Title: KGD2 – Dihydrolipoyllysine-residue succinyltransferase component of 2-oxoglutarate dehydrogenase complex, mitochondrial, Saccharomyces cerevisiae

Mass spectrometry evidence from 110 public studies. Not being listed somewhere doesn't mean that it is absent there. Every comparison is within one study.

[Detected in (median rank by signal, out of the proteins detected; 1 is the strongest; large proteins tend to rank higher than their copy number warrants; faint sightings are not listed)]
- colonies	no. 140 of 2500 (1 study)
- meiotic cells	no. 290 of 2600 (1 study)
- cultured cells	no. 630 of 2800 (91 studies, middle half 300 to 890)
- yeast bread (Triticum aestivum with Saccharomyces cerevisiae)	no. 460 of 1400 (1 study)

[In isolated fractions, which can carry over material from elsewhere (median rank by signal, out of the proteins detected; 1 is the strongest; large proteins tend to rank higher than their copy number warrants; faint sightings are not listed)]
- cultured cells, mitochondria	no. 41 of 2600 (7 studies, 9 to 280)
- cultured cells, size-exclusion fraction 5 (high molecular weight)	no. 130 of 610 (1 study)
- cultured cells, 3,000 g pellet	no. 330 of 3900 (1 study)
- cultured cells, size-exclusion fraction 6 (high molecular weight)	no. 130 of 580 (1 study)
- cultured cells, crude membranes	no. 350 of 3500 (1 study)
- cultured cells, 1,000 g pellet	no. 410 of 3900 (1 study)
- cultured cells, vacuolar membrane	no. 370 of 2600 (1 study)
- cultured cells, monosome fraction F1	no. 240 of 1000 (1 study)
- cultured cells, nucleus	no. 650 of 3300 (1 study)
- cultured cells, insoluble fraction	no. 640 of 3000 (2 studies, 470 to 810)
- cultured cells, vacuoles	no. 580 of 2100 (1 study)
- cultured cells, soluble fraction	no. 700 of 2700 (1 study)
- cultured cells, 6,000 g pellet	no. 880 of 4000 (1 study)
- cultured cells, chromatin	no. 1200 of 4000 (1 study)

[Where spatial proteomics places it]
- mitochondrion	yeast cells

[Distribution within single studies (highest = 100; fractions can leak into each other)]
- fractions of cultured cells: crude membranes 100, whole 55, carbonate-washed membranes 20, ER membranes, Rtn1 immunoisolation 18
- fractions of cultured cells: 100 kDa filter retentate 100, 50 kDa filter retentate 80, 30 kDa filter retentate 36

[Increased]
- wild-type Saccharomyces cerevisiae cells grown in SCD medium; tunicamycin (4 h) vs untreated: 1.6× (n=4)
- Saccharomyces cerevisiae chemostat cultures at dilution rate 0.2 per hour; nitrogen limitation (C/N 30) vs carbon limitation: 1.4× (n=2)
- Saccharomyces cerevisiae chemostat cultures at dilution rate 0.2 per hour; nitrogen limitation (C/N 50) vs carbon limitation: 1.5× (n=2)
- Saccharomyces cerevisiae cells; ethanol vs glucose as carbon source, wild type: 13× (n=4)
- whole cells of Saccharomyces cerevisiae strain BY4741; oleate vs glucose as carbon source: 1.7× (n=4)

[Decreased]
- Saccharomyces cerevisiae P1 strain colonies grown 4 days on GMA medium; psr1 psr2 double deletion vs wild type: 1.5× (n=3)
- BY4741 yeast cells; NatA knockout vs wild type, both grown on glycerol: 1.6× (n=3)
- Saccharomyces cerevisiae bioethanol strain Ethanol Red grown in anaerobic glucose-limited chemostats; 12 °C vs 30 °C: 9.6× (n=3)
- Saccharomyces cerevisiae cells grown in synthetic complete glucose medium; ups1Δ vs wild type: 1.7× (n=4)
- Saccharomyces cerevisiae anchor-away strain cells; Hsf1 depletion with Msn2/Msn4 deletion vs control strain, at 37 °C for 30 min: 1.6× (n=3)
- sucrose gradient fractions of formaldehyde-crosslinked cytoplasmic extracts from Saccharomyces cerevisiae BY4741 cells; 10 mM 3-AT (15 min) vs untreated, monosome fraction: 5.2× (n=4)
- Saccharomyces cerevisiae cells; 2 h recovery vs YPE growth, wild type: 2× (n=3)
- Saccharomyces cerevisiae cells grown on synthetic minimal glucose medium for 24 h; PMR1 deletion vs wild type: 1.4× (n=3)